## scpC Propionyl-CoA:succinate CoA transferase, Pseudomonas putida

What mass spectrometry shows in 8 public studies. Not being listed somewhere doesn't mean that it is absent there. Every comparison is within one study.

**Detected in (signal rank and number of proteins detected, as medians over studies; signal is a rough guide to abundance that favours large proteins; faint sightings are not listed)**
cultured cells — no. 1100 of 2000 (5 studies, 510 to 1400)

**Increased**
p-coumarate added to D-alanine and L-malate vs D-alanine and L-malate alone — engineered Pseudomonas putida KT2440 strain grown in M9 minimal medium — 8.8x (n=3)
isoprenol vs no isoprenol — Pseudomonas putida KT2440 strain HGL0640 cultured in M9 glucose medium — 2.1x (n=3)
0.5 uM PQQ vs DMSO, start-phase culture — Pseudomonas putida KT2440 cells — 4.3x (n=4)
50 uM PQQ vs DMSO, start-phase culture — Pseudomonas putida KT2440 cells — 3.9x (n=4)
acetate vs glucose as sole carbon source — rhamnolipid-producing Pseudomonas putida JAG1 (KT2440 derivative) cells grown in M9 mineral medium — 730x (n=5)

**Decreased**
isoprenol vs no isoprenol — Pseudomonas putida KT2440 strain HGL0638 cultured in M9 glucose medium — 19x (n=3)
CRISPRi PP_0812+PP_0813+PP_0814 vs control strain — Pseudomonas putida KT2440 CRISPRi strains engineered for isoprenol production — quantified only in control (n=3)

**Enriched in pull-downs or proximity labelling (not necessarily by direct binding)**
PQQ2 probe vs native PQQ — Pseudomonas putida KT2440 cells labeled in situ and enriched on streptavidin — 3.4x (n=4)
PQQ4 probe vs native PQQ — Pseudomonas putida KT2440 cells labeled in situ and enriched on streptavidin — 3.5x (n=4)